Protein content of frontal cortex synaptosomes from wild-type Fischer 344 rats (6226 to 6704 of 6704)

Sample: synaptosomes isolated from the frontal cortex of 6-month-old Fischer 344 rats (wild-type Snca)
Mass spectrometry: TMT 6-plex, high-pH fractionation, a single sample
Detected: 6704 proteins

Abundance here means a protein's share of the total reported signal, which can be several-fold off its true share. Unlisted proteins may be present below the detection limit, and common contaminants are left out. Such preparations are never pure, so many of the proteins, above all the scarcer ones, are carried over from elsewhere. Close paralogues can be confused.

rank	gene	description	share (ppm)
6226	Sympk	Symplekin	4.9
6227	Rnf213	Ring finger protein 213	4.9
6228	Nccrp1	F-box only protein 50	4.9
6229	Tbc1d25	TBC1 domain family member 25	4.9
6230	Nif3l1	NIF3-like protein 1	4.9
6231	Tbc1d4	TBC1 domain family member 4	4.9
6232	Paxx	PAXX, non-homologous end joining factor	4.9
6233	Ada	Adenosine deaminase	4.8
6234	Lgals8	Galectin	4.8
6235	Ypel5	Protein yippee-like	4.8
6236	Zc3h8	RCG27247	4.8
6237	Ncoa1	Nuclear receptor coactivator	4.8
6238	Marf1	Meiosis regulator and mRNA stability factor 1	4.8
6239	Map2k7	Dual specificity mitogen-activated protein kinase kinase 7	4.8
6240	Mapda	Similar to Adenosine deaminase CG11994-PA	4.8
6241	Plxnb3	Plexin-B3	4.8
6242	Prkdc	DNA-dependent protein kinase catalytic subunit	4.8
6243	Arid1b	AT-rich interaction domain 1B	4.8
6244	Tmem178a	Transmembrane protein 178A	4.8
6245	Mrpl32	Large ribosomal subunit protein bL32m	4.8
6246	Stk11ip	Serine/threonine-protein kinase 11-interacting protein	4.8
6247	Csf1r	Tyrosine-protein kinase receptor	4.8
6248	Ccdc32	Coiled-coil domain-containing protein 32	4.7
6249	Pafah2	Platelet-activating factor acetylhydrolase 2, cytoplasmic	4.7
6250	Ormdl3	ORM1-like protein 3	4.7
6251	Cers1	Growth differentiation factor 1	4.7
6252	Mapk14	Mitogen-activated protein kinase 14	4.7
6253	Mt2	Metallothionein-2	4.7
6254	Cyhr1	Cysteine and histidine-rich protein 1	4.6
6255	Tpk1	Thiamine pyrophosphokinase	4.6
6256	Fastkd3	FAST kinase domain-containing protein 3, mitochondrial	4.6
6257	Cldn5	Claudin-5	4.6
6258	Mapkapk3	MAP kinase-activated protein kinase 3	4.6
6259	Sesn3	Sestrin 3	4.6
6260	Arhgap6	Rho GTPase activating protein 6	4.6
6261	Snupn	Snurportin-1	4.6
6262	Dimt1	rRNA adenine N(6)-methyltransferase	4.6
6263	Tmem266	Transmembrane protein 266	4.6
6264	Ccdc25	Coiled-coil domain-containing protein 25	4.6
6265	Lrrn1	Leucine-rich repeat neuronal protein 1	4.6
6266	Pex2	Peroxisome biogenesis factor 2	4.5
6267	Sumf1	Formylglycine-generating enzyme	4.5
6268	Appbp2	Amyloid protein-binding protein 2	4.5
6269	Neu1	Sialidase-1	4.5
6270	Tmem130	Transmembrane protein 130	4.5
6271	Drp2	Dystrophin-related protein 2	4.5
6272	Actl6a	Actin-like protein 6A	4.5
6273	Ccn3	CCN family member 3	4.5
6274	Zpr1	Zinc finger protein ZPR1	4.5
6275	Rnf170		4.5
6276	Dnaaf9	Dynein axonemal assembly factor 9	4.5
6277	Tapt1		4.5
6278	Xdh	Xanthine dehydrogenase/oxidase	4.5
6279	Nubp2	Cytosolic Fe-S cluster assembly factor NUBP2	4.4
6280	Gpr107	Protein GPR107	4.4
6281	Colgalt1		4.4
6282	Heatr5a	HEAT repeat containing 5A	4.4
6283	Snrnp40	U5 small nuclear ribonucleoprotein 40 kDa protein	4.4
6284	Tcaim	T-cell activation inhibitor, mitochondrial	4.4
6285	Pter	N-acetyltaurine hydrolase	4.4
6286	Fam98c	Family with sequence similarity 98, member C	4.4
6287	Cstf3	Cleavage stimulation factor subunit 3	4.4
6288	Chst1	Carbohydrate sulfotransferase 1	4.4
6289	Syt9	Synaptotagmin-9	4.4
6290	Nars2	asparagine--tRNA ligase	4.4
6291	Tank	TRAF family member-associated NFKB activator	4.4
6292	Lhfpl4	LHFPL tetraspan subfamily member 4 protein	4.3
6293	Ttll7	Tubulin tyrosine ligase like 7	4.3
6294	Sntg1	Syntrophin, gamma 1	4.3
6295	Rtkn	Rhotekin	4.3
6296	Heatr6	HEAT repeat-containing protein 6	4.3
6297	Dtd2		4.3
6298	Itga7	Integrin alpha-7	4.3
6299	Esyt3	Extended synaptotagmin-3	4.3
6300	Smarcc1	SWI/SNF related, matrix associated, actin dependent regulator of chromatin, subfamily c, member 1	4.3
6301	Tmem41a	Transmembrane protein 41a	4.3
6302	Pwp1	PWP1 homolog, endonuclein	4.3
6303	Bace1	Beta-secretase 1	4.3
6304	Dlc1	Rho GTPase-activating protein 7	4.2
6305	Coch	Cochlin	4.2
6306	Fkbpl	FK506-binding protein-like	4.2
6307	Crebbp	Histone lysine acetyltransferase CREBBP	4.2
6308	LOC686349	Histone-lysine N-methyltransferase	4.2
6309	Gtf2f1	General transcription factor IIF subunit 1	4.2
6310	Mme	Neprilysin	4.2
6311	Akr1c9	3-alpha-hydroxysteroid dehydrogenase	4.2
6312	Dact2	Dishevelled-binding antagonist of beta-catenin 2	4.2
6313	Ppp1r10	Serine/threonine-protein phosphatase 1 regulatory subunit 10	4.2
6314	Mycbp2	E3 ubiquitin-protein ligase MYCBP2	4.2
6315	Tmem201	Transmembrane protein 201	4.2
6316	Fgf2	Fibroblast growth factor 2	4.1
6317	Slc30a5	Zinc transporter	4.1
6318	Pnma3	PNMA family member 3	4.1
6319	Cdh4	Cadherin-4	4.1
6320	Thoc1	THO complex subunit 1	4.1
6321	Rdh16/Rdh7	Retinol dehydrogenase 16	4.1
6322	Slc30a10	Solute carrier family 30, member 10	4.1
6323	Slc25a36	Solute carrier family 25 member 36	4.1
6324	Ppil3	Peptidyl-prolyl cis-trans isomerase-like 3	4.1
6325	Pmvk	Phosphomevalonate kinase	4
6326	Phka2		4
6327	Klhdc3	Kelch domain-containing protein 3	4
6328	Naprt	Nicotinate phosphoribosyltransferase	4
6329	Pts	6-pyruvoyl tetrahydrobiopterin synthase	4
6330	Taf7	TATA-box binding protein associated factor 7	4
6331	Cwc27	Spliceosome-associated protein CWC27 homolog	4
6332	A0A0G2JTS9		4
6333	Golt1b	Golgi transport 1B	4
6334	Mdm1	Nuclear protein MDM1	4
6335	Alg11	GDP-Man:Man(3)GlcNAc(2)-PP-Dol alpha-1,2-mannosyltransferase	4
6336	Csgalnact1		4
6337	Rpusd3	RNA pseudouridine synthase D3	3.9
6338	Smpdl3a	Cyclic GMP-AMP phosphodiesterase SMPDL3A	3.9
6339	G6pc		3.9
6340	Trim26	Tripartite motif-containing protein 26	3.9
6341	Fam234a	Protein FAM234A	3.9
6342	B3galt2		3.9
6343	Ugdh	UDP-glucose 6-dehydrogenase	3.9
6344	Hmbs	Porphobilinogen deaminase	3.8
6345	Piga	Phosphatidylinositol glycan anchor biosynthesis, class A	3.8
6346	Arl5a	ADP-ribosylation factor-like protein 5A	3.8
6347	Herc3	HECT and RLD domain containing E3 ubiquitin protein ligase 3	3.8
6348	Psmb10	Proteasome subunit beta type-10	3.8
6349	Ca5b	Carbonic anhydrase 5B, mitochondrial	3.7
6350	Acbd3	Golgi resident protein GCP60	3.7
6351	Capn6	Calpain-6	3.7
6352	Unk	Unk zinc finger	3.7
6353	Mfsd3	Major facilitator superfamily domain-containing protein 3	3.7
6354	Glt8d1	Glycosyltransferase 8 domain-containing protein 1	3.7
6355	Phkg2	Phosphorylase b kinase gamma catalytic chain, liver/testis isoform	3.7
6356	Ufm1	Ubiquitin-fold modifier 1	3.7
6357	Icam2	Intercellular adhesion molecule 2	3.7
6358	Atp13a2	ATPase cation transporting 13A2	3.7
6359	Ssh3	Protein phosphatase Slingshot homolog 3	3.7
6360	Mlf2	Myeloid leukemia factor 2	3.7
6361	Exosc9	Exosome complex component RRP45	3.7
6362	Snf8	Vacuolar-sorting protein SNF8	3.7
6363	Mgat1	Alpha-1,3-mannosyl-glycoprotein 2-beta-N-acetylglucosaminyltransferase	3.7
6364	Tmtc1	dolichyl-phosphate-mannose--protein mannosyltransferase	3.6
6365	Neurl1	E3 ubiquitin-protein ligase NEURL1	3.6
6366	Ttbk2	Tau tubulin kinase 2	3.6
6367	Tlr3	Toll-like receptor 3	3.6
6368	Kcna5	Potassium voltage-gated channel subfamily A member 5	3.6
6369	Ntan1	N-terminal asparagine amidase	3.6
6370	Slc26a2	Sulfate transporter	3.6
6371	RGD1565048		3.6
6372	Mrps18a	Mitochondrial ribosomal protein S18A	3.6
6373	Esam	Endothelial cell-selective adhesion molecule	3.6
6374	Cpeb3	Cytoplasmic polyadenylation element binding protein 3	3.5
6375	Srek1	Splicing regulatory glutamine/lysine-rich protein 1	3.5
6376	Herpud2	Homocysteine-responsive endoplasmic reticulum-resident ubiquitin-like domain member 2 protein	3.5
6377	Gng4	Guanine nucleotide-binding protein subunit gamma	3.5
6378	Fnbp4	Formin binding protein 4	3.5
6379	Manea	Glycoprotein endo-alpha-1,2-mannosidase	3.5
6380	Kcnn2	Small conductance calcium-activated potassium channel protein 2	3.5
6381	Sipa1	Signal-induced proliferation-associated protein 1	3.5
6382	Pomgnt1	Protein O-linked-mannose beta-1,2-N-acetylglucosaminyltransferase 1	3.5
6383	Ccdc97	Coiled-coil domain containing 97	3.5
6384	Tbc1d10a	TBC1 domain family, member 10a	3.5
6385	Mbd3	Methyl-CpG binding domain protein 3	3.5
6386	Tinagl1	Tubulointerstitial nephritis antigen-like	3.4
6387	Top1mt	DNA topoisomerase I, mitochondrial	3.4
6388	Sesn1	Sestrin 1	3.4
6389	Nol9	Nol9 protein	3.4
6390	Akap13	A-kinase anchor protein 13	3.4
6391	Pfkfb4	6-phosphofructo-2-kinase/fructose-2,6-bisphosphatase 4	3.4
6392	Mfhas1	Multifunctional ROCO family signaling regulator 1	3.4
6393	Txnip	Thioredoxin-interacting protein	3.4
6394	Arpp21	cAMP regulated phosphoprotein 21	3.4
6395	Rassf2/Rassf4	Ras association domain-containing protein 2	3.4
6396	Tnfaip3	Tumor necrosis factor alpha-induced protein 3	3.4
6397	Scube1	Signal peptide, CUB and EGF-like domain-containing protein 1	3.4
6398	Ddx47	Probable ATP-dependent RNA helicase DDX47	3.4
6399	N4bp1	NEDD4-binding protein 1	3.3
6400	Pid1	PTB-containing, cubilin and LRP1-interacting protein	3.3
6401	Nup160	Nucleoporin 160	3.3
6402	Lsm8		3.3
6403	Cyp2s1	Cytochrome P450	3.3
6404	Tmtc3	dolichyl-phosphate-mannose--protein mannosyltransferase	3.3
6405	Rpp30	Ribonuclease P/MRP subunit p30	3.3
6406	Tango6	Transport and golgi organization 6 homolog	3.3
6407	Scyl3	SCY1 like pseudokinase 3	3.3
6408	Crot	Peroxisomal carnitine O-octanoyltransferase	3.3
6409	Pbrm1	Polybromo 1	3.3
6410	Ppp4r3a	Protein phosphatase 4, regulatory subunit 3A	3.3
6411	Son	SON DNA and RNA binding protein	3.3
6412	Rhpn2	Rhophilin-2	3.2
6413	Grid2ip	Delphilin	3.2
6414	Rbfox2	RNA binding protein fox-1 homolog 2	3.2
6415	Cmtr1	Cap-specific mRNA (nucleoside-2'-O-)-methyltransferase 1	3.2
6416	Mnat1		3.2
6417	Rcbtb1	RCC1 and BTB domain containing protein 1	3.2
6418	Adra2a	Alpha-2A adrenergic receptor	3.2
6419	Zfp512	Zinc finger protein 512	3.2
6420	Ckm	Creatine kinase M-type	3.2
6421	Scly	Selenocysteine lyase	3.2
6422	Phf14	PHD finger protein 14	3.2
6423	Ppfibp1	PPFIA binding protein 1	3.1
6424	Cblb	E3 ubiquitin-protein ligase CBL-B	3.1
6425	Enc1	Ectodermal-neural cortex 1	3.1
6426	Mtmr10	Myotubularin related protein 10	3.1
6427	Thbs1	Thrombospondin-1	3.1
6428	Sf3b5	Splicing factor 3B subunit 5	3.1
6429	Aldh3b1	Aldehyde dehydrogenase family 3 member B1	3.1
6430	Spryd3	SPRY domain containing 3	3
6431	Hmgn3	High mobility group nucleosome-binding domain-containing protein 3	3
6432	Golga1	Golgin subfamily A member 1	3
6433	Tcf25	Transcription factor 25	3
6434	Tuba1c	Tubulin alpha-1C chain	3
6435	Radil	Ras-associating and dilute domain-containing protein	3
6436	Cep68	Centrosomal protein of 68 kDa	3
6437	Usp21	Ubiquitin carboxyl-terminal hydrolase 21	3
6438	Kif1c	Kinesin-like protein KIF1C	3
6439	Fat4	FAT atypical cadherin 4	3
6440	LOC690745	LOC690745 protein	2.9
6441	Evi2a		2.9
6442	Heatr1	HEAT repeat-containing protein 1	2.9
6443	Gucy2d	Guanylate cyclase 2D	2.9
6444	Dab1	Disabled homolog 1	2.9
6445	Pan2	PAN2-PAN3 deadenylation complex catalytic subunit Pan2	2.9
6446	Pot1	Protection of telomeres protein 1	2.9
6447	Abcc10	ATP-binding cassette sub-family C member 10	2.9
6448	Virma	Vir like m6A methyltransferase associated	2.8
6449	Ints4	Integrator complex subunit 4	2.8
6450	Vwf	von Willebrand factor	2.8
6451	Serpinf2	RCG33981, isoform CRA_a	2.8
6452	Pnma2	PNMA family member 2	2.8
6453	Pkd2		2.8
6454	Tmem200a	Transmembrane protein 200A	2.8
6455	Fbh1	F-box DNA helicase 1	2.8
6456	Fam8a1	Family with sequence similarity 8, member A1	2.8
6457	Cox11	Cytochrome c oxidase copper chaperone COX11	2.8
6458	Cnn2	Calponin	2.8
6459	Flt1	Vascular endothelial growth factor receptor 1	2.8
6460	Tmem135	Transmembrane protein 135	2.8
6461	Psmg2	Proteasome assembly chaperone 2	2.8
6462	Atp9b	Probable phospholipid-transporting ATPase IIB	2.8
6463	Apoc3	Apolipoprotein C-III	2.7
6464	Nxn	Nucleoredoxin	2.7
6465	Ndc1	Nucleoporin NDC1	2.7
6466	Gpn1	GPN-loop GTPase	2.7
6467	Atrx	Transcriptional regulator ATRX	2.7
6468	Naca	Naca protein	2.7
6469	Jpt2	Jupiter microtubule associated homolog 2	2.6
6470	B3gat1	Galactosylgalactosylxylosylprotein 3-beta-glucuronosyltransferase 1	2.6
6471	Mpeg1	Macrophage-expressed gene 1 protein	2.6
6472	Acss3	Acyl-CoA synthetase short-chain family member 3, mitochondrial	2.6
6473	Arhgef6	Rho guanine nucleotide exchange factor 6	2.6
6474	Ap1s1		2.6
6475	Znrd2	Zinc ribbon domain containing 2	2.6
6476	Glipr2	GLI pathogenesis-related 2	2.6
6477	Mto1	5-taurinomethyluridine-[tRNA] synthase subunit MTO1, mitochondrial	2.6
6478	Spry2	Protein sprouty homolog 2	2.6
6479	Cdk14	Cyclin-dependent kinase 14	2.6
6480	Rnaseh2b	Ribonuclease H2 subunit B	2.6
6481	Ppp1r11	E3 ubiquitin-protein ligase PPP1R11	2.6
6482	Zc3h14	Zinc finger CCCH domain-containing protein 14	2.6
6483	Brat1	Integrator complex assembly factor BRAT1	2.5
6484	Aqr		2.5
6485	Neu4	Sialidase-4	2.5
6486	Adck2	NADH:ubiquinone oxidoreductase subunit B2	2.5
6487	Aif1	Allograft inflammatory factor 1	2.5
6488	Ints1	Integrator complex subunit 1	2.5
6489	Sigmar1	Sigma non-opioid intracellular receptor 1	2.5
6490	Larp7	La-related protein 7	2.5
6491	Ggt5	Glutathione hydrolase 5 proenzyme	2.5
6492	Mrpl24	Large ribosomal subunit protein uL24m	2.5
6493	Kcnj16	Inward rectifier potassium channel 16	2.4
6494	Tmem87a	Transmembrane protein 87A	2.4
6495	Ap5s1	Adaptor related protein complex 5 subunit sigma 1	2.4
6496	Tprn	Taperin	2.4
6497	Zfp207	RCG33491, isoform CRA_b	2.4
6498	Taf6l	TAF6-like RNA polymerase II p300/CBP-associated factor-associated factor 65 kDa subunit 6L	2.4
6499	Traf7	E3 ubiquitin-protein ligase TRAF7	2.4
6500	Mov10	RNA helicase	2.4
6501	Aldh16a1	Aldehyde dehydrogenase family 16 member A1	2.4
6502	Fibcd1	Fibrinogen C domain containing 1	2.3
6503	Lztr1		2.3
6504	Orc5	Origin recognition complex subunit 5	2.3
6505	Tex10	Testis expressed 10	2.3
6506	Cd55	Decay-accelerating factor (GPI-form)	2.3
6507	Rbm19	RNA binding motif protein 19	2.3
6508	Elovl4	Elongation of very long chain fatty acids protein	2.3
6509	Tspoap1	Peripheral-type benzodiazepine receptor-associated protein 1	2.3
6510	Thoc2	THO complex subunit 2	2.3
6511	Tspan14	Tetraspanin	2.2
6512	Tbc1d14	TBC1 domain family member 14	2.2
6513	Vav2	Vav guanine nucleotide exchange factor 2	2.2
6514	Riox2	Ribosomal oxygenase 2	2.2
6515	Lingo2	Leucine rich repeat and Ig domain containing 2	2.2
6516	Ifi47	Ifi47 protein	2.2
6517	Camta2	Calmodulin-binding transcription activator 2	2.2
6518	Casp1	Caspase-1	2.1
6519	Gtpbp4	GTP-binding protein 4	2.1
6520	Tmem131	Transmembrane protein 131	2.1
6521	Abl1	Non-specific protein-tyrosine kinase	2.1
6522	Micall1	MICAL-like protein 1	2.1
6523	Kcmf1	E3 ubiquitin-protein ligase KCMF1	2.1
6524	Zbtb16	Promyelocytic leukemia zinc finger protein	2.1
6525	LOC685513	Guanine nucleotide-binding protein subunit gamma	2.1
6526	Arhgef26	Rho guanine nucleotide exchange factor 26	2.1
6527	Sf3a2	Splicing factor 3A subunit 2	2.1
6528	Samd14	Sterile alpha motif domain-containing protein 14	2.1
6529	Snrpg	Small nuclear ribonucleoprotein G	2.1
6530	Pnkp	Bifunctional polynucleotide phosphatase/kinase	2.1
6531	Dpagt1	UDP-N-acetylglucosamine--dolichyl-phosphate N-acetylglucosaminephosphotransferase	2.1
6532	Pofut2	GDP-fucose protein O-fucosyltransferase 2	2
6533	Pdzd4	PDZ domain containing 4	2
6534	R3hdm1	R3H domain containing 1	2
6535	Cry2	Cryptochrome-2	2
6536	Wdtc1	WD and tetratricopeptide repeats protein 1	2
6537	Plcxd2	Phosphatidylinositol-specific phospholipase C, X domain containing 2	2
6538	C6	Complement component C6	2
6539	Neurl4	Neuralized-like protein 4	2
6540	Icmt	Protein-S-isoprenylcysteine O-methyltransferase	2
6541	Myo18b	Myosin XVIIIb	2
6542	Pik3cg	Phosphatidylinositol 4,5-bisphosphate 3-kinase catalytic subunit gamma isoform	2
6543	Tmem158	Transmembrane protein 158	2
6544	Pde8a	Phosphodiesterase	2
6545	Itpr2	Inositol 1,4,5-trisphosphate-gated calcium channel ITPR2	2
6546	Eif4enif1	Eukaryotic translation initiation factor 4E nuclear import factor 1	2
6547	Dock6	Dedicator of cytokinesis 6	1.9
6548	Itprid2	ITPR interacting domain containing 2	1.9
6549	Tril	TLR4 interactor with leucine rich repeats	1.9
6550	Ints5	Integrator complex subunit 5	1.9
6551	Fgr	Tyrosine-protein kinase Fgr	1.9
6552	Ints10	Integrator complex subunit 10	1.9
6553	Pkp2	Plakophilin-2	1.9
6554	Col6a2	Collagen type VI alpha 2 chain	1.9
6555	Afap1	Actin filament-associated protein 1	1.8
6556	Tle4	Transducin-like enhancer protein 4	1.8
6557	Chuk	Inhibitor of nuclear factor kappa-B kinase subunit alpha	1.8
6558	Usp2	Ubiquitin carboxyl-terminal hydrolase 2	1.8
6559	Sec61b		1.8
6560	Ppp4r1	Serine/threonine-protein phosphatase 4 regulatory subunit 1	1.8
6561	Rxfp1	Relaxin receptor 1	1.8
6562	Rnf126	E3 ubiquitin-protein ligase RNF126	1.8
6563	Scoc	Short coiled-coil protein	1.8
6564	Nedd9	Enhancer of filamentation 1	1.8
6565	Prelid3a	PRELI domain containing 3A	1.8
6566	Dnaaf5	Dynein, axonemal, assembly factor 5	1.8
6567	Itgb1bp1		1.8
6568	Unc45b	Protein unc-45 homolog B	1.8
6569	Eny2	Transcription and mRNA export factor ENY2	1.8
6570	Coil	p80 coilin	1.7
6571	Polg2	DNA polymerase subunit gamma-2	1.7
6572	Rfc1	Replication factor C subunit 1	1.7
6573	Igfals	Insulin-like growth factor-binding protein complex acid labile subunit	1.7
6574	S1pr5	Sphingosine 1-phosphate receptor 5	1.7
6575	Nrg2	Pro-neuregulin-2, membrane-bound isoform	1.7
6576	Vav1	Proto-oncogene vav	1.7
6577	Phf1	PHD finger protein 1	1.7
6578	Nsmaf	Protein FAN	1.7
6579	Kctd10	BTB/POZ domain-containing adapter for CUL3-mediated RhoA degradation protein 3	1.7
6580	Kctd13		1.7
6581	Sema4f	Semaphorin-4F	1.7
6582	Kpna2	Importin subunit alpha	1.7
6583	Mettl22	Methyltransferase 22, Kin17 lysine	1.6
6584	Slc25a17	Peroxisomal membrane protein PMP34	1.6
6585	Nrap	Nebulin-related anchoring protein	1.6
6586	Naa30	N-alpha-acetyltransferase 30	1.6
6587	Gjc3	Gap junction protein	1.6
6588	C2	Complement C2	1.6
6589	Celsr1	Cadherin EGF LAG seven-pass G-type receptor 1	1.6
6590	Tmem259	Transmembrane protein 259	1.6
6591	Pdcd11	Protein RRP5 homolog	1.6
6592	Rabl3		1.6
6593	Slc18a2	Synaptic vesicular amine transporter	1.6
6594	Crybg3	Crystallin beta-gamma domain containing 3	1.6
6595	Prr5	Proline-rich protein 5	1.5
6596	Nup58	Nucleoporin p58/p45	1.5
6597	Polr3f	DNA-directed RNA polymerase III subunit RPC6	1.5
6598	Cavin2	Caveolae-associated protein 2	1.5
6599	Ca12	Carbonic anhydrase	1.5
6600	Dennd3	DENN domain containing 3	1.5
6601	Pip5kl1	Phosphatidylinositol-4-phosphate 5-kinase-like 1	1.4
6602	Chdh	Choline dehydrogenase, mitochondrial	1.4
6603	Hsd17b7	3-keto-steroid reductase/17-beta-hydroxysteroid dehydrogenase 7	1.4
6604	Wdr73	Integrator complex assembly factor WDR73	1.4
6605	Ahctf1	AT hook containing transcription factor 1	1.4
6606	Htr1a	5-hydroxytryptamine receptor 1A	1.4
6607	Ttf2	Transcription termination factor 2	1.4
6608	Rapgef6		1.4
6609	Rcsd1	RCSD domain containing 1	1.4
6610	Col18a1	Collagen type XVIII alpha 1 chain	1.3
6611	Dnase2	Deoxyribonuclease-2-alpha	1.3
6612	Morc2	MORC family CW-type zinc finger 2	1.3
6613	Dhx38	RNA helicase	1.3
6614	Med17	Mediator of RNA polymerase II transcription subunit 17	1.3
6615	Tti1	TELO2-interacting protein 1 homolog	1.3
6616	Cstf2	Cleavage stimulation factor subunit 2	1.2
6617	Rhobtb2	Rho-related BTB domain-containing protein 2	1.2
6618	Setdb1	Histone-lysine N-methyltransferase SETDB1	1.2
6619	Dalrd3	DALR anticodon-binding domain-containing protein 3	1.2
6620	Nup133	Nuclear pore complex protein Nup133	1.2
6621	Hps3	Hermansky-Pudlak syndrome 3 protein homolog	1.2
6622	Ints7	Integrator complex subunit 7	1.2
6623	Gnl3l	G protein nucleolar 3 like	1.2
6624	Nr2f1	Nuclear receptor subfamily 2, group F, member 1	1.2
6625	Ddx59	Probable ATP-dependent RNA helicase DDX59	1.2
6626	Necap2	Adaptin ear-binding coat-associated protein 2	1.2
6627	Slc5a6	Sodium-dependent multivitamin transporter	1.2
6628	Med14	Mediator of RNA polymerase II transcription subunit 14	1.1
6629	Cdh23	Cadherin-23	1.1
6630	Pgpep1	Pyroglutamyl-peptidase 1	1.1
6631	Gbp7	Guanylate binding protein 7	1.1
6632	Gtf2h1	General transcription factor IIH subunit 1	1.1
6633	Tm7sf2		1.1
6634	Alox15	Polyunsaturated fatty acid lipoxygenase ALOX15	1.1
6635	Ctc1	CST complex subunit CTC1	1.1
6636	Ikbkb	Inhibitor of nuclear factor kappa-B kinase subunit beta	1.1
6637	Dnajc1	DnaJ homolog subfamily C member 1	1.1
6638	St3gal4	CMP-N-acetylneuraminate-beta-galactosamide-alpha-2,3-sialyltransferase 4	1.1
6639	Nacc2	Nucleus accumbens-associated protein 2	1
6640	Tpm2	Tropomyosin beta chain	1
6641	Stab1	Stabilin 1	1
6642	Lrrc58	Leucine rich repeat containing 58	1
6643	Itm2a		1
6644	Smc2	Structural maintenance of chromosomes protein	0.96
6645	Zc3hc1	Zc3hc1 protein	0.96
6646	Xiap	E3 ubiquitin-protein ligase XIAP	0.94
6647	Irag1	Inositol 1,4,5-triphosphate receptor associated 1	0.93
6648	Pes1	Pescadillo homolog	0.92
6649	Pop1	POP1 homolog, ribonuclease P/MRP subunit	0.92
6650	Nhsl1	NHS-like 1	0.91
6651	Sin3b		0.91
6652	Notch2	Neurogenic locus notch homolog protein 2	0.89
6653	Gatb	Glutamyl-tRNA(Gln) amidotransferase subunit B, mitochondrial	0.88
6654	Trnau1ap	tRNA selenocysteine 1-associated protein 1	0.88
6655	Ubac1	Ubiquitin-associated domain-containing protein 1	0.87
6656	Sh2b2	SH2B adapter protein 2	0.85
6657	Cpb2	Carboxypeptidase B2	0.85
6658	Idua	Alpha-L-iduronidase	0.84
6659	Trpc4	Short transient receptor potential channel 4	0.82
6660	Polr3a	DNA-directed RNA polymerase	0.81
6661	Scamp4	Secretory carrier-associated membrane protein 4	0.81
6662	Efcab7		0.78
6663	Ndn	Necdin homolog (Mouse)	0.78
6664	Nelfa	Wolf-Hirschhorn syndrome candidate 2 (Human)	0.78
6665	Nat9		0.77
6666	Lrch3	Leucine rich repeats and calponin homology domain containing 3	0.76
6667	Atp23	Mitochondrial inner membrane protease ATP23	0.76
6668	Cybc1	Cytochrome b-245 chaperone 1	0.76
6669	Trim65	E3 ubiquitin-protein ligase TRIM65	0.76
6670	Engase	mannosyl-glycoprotein endo-beta-N-acetylglucosaminidase	0.75
6671	Pcdha4	Protocadherin alpha-4	0.74
6672	Lrrfip2	Leucine-rich repeat flightless-interacting protein 2	0.74
6673	Atm	Serine-protein kinase ATM	0.73
6674	Myo10	Unconventional myosin-X	0.71
6675	Klhl42	Kelch-like protein 42	0.69
6676	C9orf72	Guanine nucleotide exchange factor C9orf72 homolog	0.67
6677	Ibtk	Inhibitor of Bruton tyrosine kinase	0.65
6678	LOC691056	5E5 antigen	0.63
6679	Hs3st1	Heparan sulfate glucosamine 3-O-sulfotransferase 1	0.62
6680	Ptpn12	Protein-tyrosine-phosphatase	0.57
6681	Nbr1	Next to BRCA1 gene 1 protein	0.57
6682	Npr2	Atrial natriuretic peptide receptor 2	0.55
6683	Sema4c	Semaphorin-4C	0.55
6684	Tspan4	Tetraspanin	0.55
6685	Arhgap22	Rho GTPase activating protein 22	0.54
6686	Lrrc45	LOC688318 protein	0.54
6687	Fchsd1	F-BAR and double SH3 domains protein 1	0.52
6688	Mical1	[F-actin]-monooxygenase MICAL1	0.52
6689	Arhgap31	Rho GTPase activating protein 31	0.51
6690	Ldlr	Low-density lipoprotein receptor	0.48
6691	Nup188	Nucleoporin NUP188	0.43
6692	Bap1	Ubiquitin carboxyl-terminal hydrolase BAP1	0.43
6693	Ttc28	Tetratricopeptide repeat domain 28	0.42
6694	Pik3cd	phosphatidylinositol-4,5-bisphosphate 3-kinase	0.35
6695	Tmem63c	Osmosensitive cation channel TMEM63C	0.34
6696	Naaa	N-acylethanolamine-hydrolyzing acid amidase	0.32
6697	Mief2	Mitochondrial dynamics protein MID49	0.3
6698	Pias2/Pias3	E3 SUMO-protein ligase PIAS2	0.29
6699	Rgl3		0.27
6700	Ralyl	Hypothetical LOC294883	0.26
6701	Atn1	Atrophin-1	0.14
6702	Med4	Mediator of RNA polymerase II transcription subunit 4	0.14
6703	Pum3	Pumilio homolog 3	0.14
6704	Fmod	Fibromodulin	0.077